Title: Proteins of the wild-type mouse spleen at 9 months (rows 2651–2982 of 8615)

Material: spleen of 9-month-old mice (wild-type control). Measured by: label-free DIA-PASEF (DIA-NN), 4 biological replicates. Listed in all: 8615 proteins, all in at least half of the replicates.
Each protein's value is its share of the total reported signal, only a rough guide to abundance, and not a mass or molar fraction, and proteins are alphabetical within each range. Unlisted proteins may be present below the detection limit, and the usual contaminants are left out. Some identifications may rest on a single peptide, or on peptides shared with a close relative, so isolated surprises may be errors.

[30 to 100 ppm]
gene	accession
Aarsd1	Q3THG9
Abca6	Q8K441
Abr	Q5SSL4
Acacb	E9Q4Z2
Acadsb	Q9DBL1
Acap1	Q8K2H4
Acap2	Q6ZQK5
Acsm5	Q8BGA8
Acyp2	P56375
Adnp	Q9Z103
Adss2	P46664
Aga	Q64191
Ahnak2	A0A7N9VR94
Aimp2	Q8R010
Akr1d1	Q8VCX1
Aldh8a1	Q8BH00
Ampd3	O08739
Anapc1	P53995
Ankrd13a	Q80UP5
Ankrd17	Q99NH0
Ano6	Q6P9J9
Ap3m1	Q9JKC8
Apip	Q9WVQ5
Ascc3	E9PZJ8
Atl2	Q6PA06
Atxn10	P28658
Azgp1	Q64726
B4galnt1	Q09200
Babam1	Q3UI43
Bag1	Q60739
Bcas2	Q9D287
Bckdha	P50136
Bcl10	Q9Z0H7
Bsdc1	Q80Y55
C5	P06684
Camk1	Q91YS8
Cav1	P49817
Ccdc47	Q9D024
Ccm2	Q8K2Y9
Cd14	P10810
Cd177	Q8R2S8
Cd1d1	P11609
Cdc40	Q9DC48
Cdh11	P55288
Celf1	P28659
Chchd3	Q9CRB9
Clpp	O88696
Cnbp	P53996
Cnot3	Q8K0V4
Cog7	Q3UM29
Cops3	O88543
Coq9	Q8K1Z0
Cpa3	P15089
Cpsf7	Q8BTV2
Cr1l	Q64735
Crot	Q9DC50
Csf1r	P09581
Csnk1a1	Q8BK63
Cstf3	Q99LI7
Ctcf	Q61164
Cth	Q8VCN5
Ctnna3	Q65CL1
Ctsg	P28293
Cuta	Q9CQ89
Cyba	Q61462
Cyp2a5	P20852
Cyp3a11	Q64459
Cyp4f14	Q9EP75
Dcxr	Q91X52
Ddx18	Q8K363
Dera	Q91YP3
Dgkz	Q80UP3
Dhodh	O35435
Dhx30	Q99PU8
Dhx36	Q8VHK9
Dnajc11	Q5U458
Dnttip2	Q8R2M2
Dock7	Q8R1A4
Dpys	Q9EQF5
Dtx3l	Q3UIR3
Dus3l	Q91XI1
Dusp23	Q6NT99
Dync1li2	Q6PDL0
Efl1	Q8C0D5
Egfr	Q01279
Eif2b4	Q61749
Eif2b5	Q8CHW4
Elp3	Q9CZX0
Emc8	O70378
Eml3	Q8VC03
Epn1	Q80VP1
Evi2b	Q8VD58
Exoc3	Q6KAR6
Exoc5	Q3TPX4
Exoc8	Q6PGF7
Fam107b	Q3TGF2
Fcer1g	P20491
Fcgrt	Q61559
Fcho2	Q3UQN2
Fetub	Q9QXC1
Fhl2	O70433
Fip1l1	Q9D824
Fkbp8	O35465
Flot1	O08917
Fmod	P50608
Ftcd	Q91XD4
Fyco1	Q8VDC1
Gabarapl2	P60521
Galns	Q571E4
Galnt2	Q6PB93
Ganc	Q8BVW0
Gatad2a	Q8CHY6
Gba1	P17439
Gbp7	Q91Z40
Gfm2	Q8R2Q4
Ggct	Q9D7X8
Gigyf2	Q6Y7W8
Gimap8	Q75N62
Gldc	Q91W43
Gls2	Q571F8
Gmfg	Q9ERL7
Gmip	Q6PGG2
Gnaq	P21279
Gng2	P63213
Gnl1	P36916
Gnpat	P98192
Golga2	Q921M4
Gpt2	Q8BGT5
Gtf2a1	Q99PM3
Gtf2b	P62915
Guk1	Q64520
Gys1	Q9Z1E4
H2-Ob	A0JNW8
Hacl1	Q9QXE0
Hat1	Q8BY71
Hexim1	Q8R409
Hnrnph3	D3YWT1
Hpf1	Q8CFE2
Hspa14	Q99M31
Htatip2	Q9Z2G9
Htatsf1	Q8BGC0
Iap	P03975
Ighd	A0A0A6YW14
Igkv12-44	A0A140T8M2
Igkv6-17	P01633
Igkv8-24	A0A140T8P5
Ikbkb	O88351
Impdh1	P50096
Ints1	Q6P4S8
Ints3	Q7TPD0
Iqsec1	Q8R0S2
Irak4	Q8R4K2
Irf4	Q64287
Ist1	Q9CX00
Itgam	P05555
Itih1	Q61702
Iws1	Q8C1D8
Kbtbd11	Q8BNW9
Kgd4	Q9CQX8
Klc1	O88447
Kpna3	O35344
Kyat1	Q8BTY1
Kyat3	Q71RI9
Lama2	Q60675
Lars2	Q8VDC0
Lig3	P97386
Limd1	Q9QXD8
Limd2	Q8BGB5
Lims1	Q99JW4
Lpcat3	Q91V01
Lpxn	Q99N69
Lrrc25	Q8K1T1
Lsm2	O35900
Lyar	Q08288
Macroh2a2	Q8CCK0
Mad2l1	Q9Z1B5
Max	P28574
Mbd3	Q9Z2D8
Me3	Q8BMF3
Mecr	Q9DCS3
Mertk	Q60805
Mfap1a/Mfap1b	C0HKD8
Mgat1	P27808
Morc3	F7BJB9
Mrpl41	Q9CQN7
Mrpl46	Q9EQI8
Mrps22	Q9CXW2
Mtnd1	P03888
Mtx1	P47802
Myef2	Q8C854
Myo1b	P46735
Naprt	Q8CC86
Ncoa5	Q91W39
Ncor1	Q60974
Ndufa5	Q9CPP6
Ndufa8	Q9DCJ5
Ndufb8	Q9D6J5
Ndufv3	Q8BK30
Nenf	Q9CQ45
Nipsnap1	O55125
Nme3	Q9WV85
Nmnat1	Q9EPA7
Nop2	Q922K7
Nptn	P97300
Nrm	Q8VC65
Nucks1	Q80XU3
Nudt3	Q9JI46
Numb	Q9QZS3
Nup50	Q9JIH2
Nup54	Q8BTS4
Nxf1	Q99JX7
Pbrm1	Q8BSQ9
Pcbd2	Q9CZL5
Pde12	Q3TIU4
Pde2a	Q922S4
Pdk3	Q922H2
Pdp1	Q3UV70
Pecam1	Q08481
Pes1	Q9EQ61
Pex14	Q9R0A0
Pex5	O09012
Pi4k2a	Q2TBE6
Pik3cd	O35904
Pls1	Q3V0K9
Pofut1	Q91ZW2
Ppfibp1	Q8C8U0
Ppif	Q99KR7
Ppih	Q9D868
Ppil4	Q9CXG3
Ppip5k2	Q6ZQB6
Ppp1r21	Q3TDD9
Ppp3r1	Q63810
Prcc	Q9EQC8
Prg2	Q61878
Prpf31	Q8CCF0
Prrc1	Q3UPH1
Prss34	Q80UR4
Psmd10	Q9Z2X2
Psme4	Q5SSW2
Pstpip1	P97814
Ptges2	Q8BWM0
Ptgfrn	Q9WV91
Ptgr1	Q91YR9
Ptpn23	Q6PB44
Ptpn9	O35239
Pts	Q9R1Z7
Pum2	Q80U58
Q3TQI7	Q3TQI7
Qsox1	Q8BND5
Rab9a	Q9R0M6
Rabl6	Q5U3K5
Rae1	Q8C570
Rasip1	Q3U0S6
Rbm38	Q62176
Rbmxl1	Q91VM5
Rce1	A0A286YCQ7
Rdh11	Q9QYF1
Rgn	Q64374
Rheb	Q921J2
Rhot1	Q8BG51
Ripor2	Q80U16
Rnf123	Q5XPI3
Rpa3	Q9CQ71
Rraga	Q80X95
Sash1	P59808
Sbf1	Q6ZPE2
Sbno1	Q689Z5
Scaf11	E9PZM7
Scrib	Q80U72
Scrn3	Q3TMH2
Serpind1	P49182
Setd3	Q91WC0
Sgcd	P82347
Sgk3	Q9ERE3
Skic3	F8VPK0
Slc12a7	Q9WVL3
Slc25a10	Q9QZD8
Snrpd1	P62315
Snrpe	P62305
Snx18	Q91ZR2
Snx4	Q91YJ2
Sp140	Q6NSQ5
Spryd4	Q91WK1
Srgap2	Q91Z67
Ssbp1	Q9CYR0
Ssu72	Q9CY97
Stk26	Q99JT2
Stoml2	Q99JB2
Stub1	Q9WUD1
Supt4h1a/Supt4h1b	P63271
Syf2	Q9D198
Tacc2	E9Q8T1
Tbc1d2b	Q3U0J8
Tfip11	Q9ERA6
Thnsl2	Q80W22
Thoc1	Q8R3N6
Thtpa	Q8JZL3
Thumpd3	P97770
Timm50	Q9D880
Timp3	P39876
Tinagl1	Q99JR5
Tmed7	D3YZZ5
Tmem214	Q8BM55
Tnfaip8l2	Q9D8Y7
Tollip	Q9QZ06
Tomm20	Q9DCC8
Top2a	Q01320
Trappc11	B2RXC1
Trappc12	Q8K2L8
Tsfm	Q9CZR8
Txlna	Q6PAM1
Ube2z	Q3UE37
Ube3c	Q80U95
Ubr5	Q80TP3
Ugdh	O70475
Ugt2b17	P17717
Urm1	Q9D2P4
Usp10	P52479
Usp19	Q3UJD6
Usp25	P57080
Vav2	Q60992
Vps33b	P59016
Vta1	Q9CR26
Washc4	Q3UMB9
Wdr12	Q9JJA4
Wdr37	Q8CBE3
Xab2	Q9DCD2
Xpo5	Q924C1
Ythdf3	Q8BYK6
Zc3h15	Q3TIV5
Zc3h4	Q6ZPZ3
Zcchc8	Q9CYA6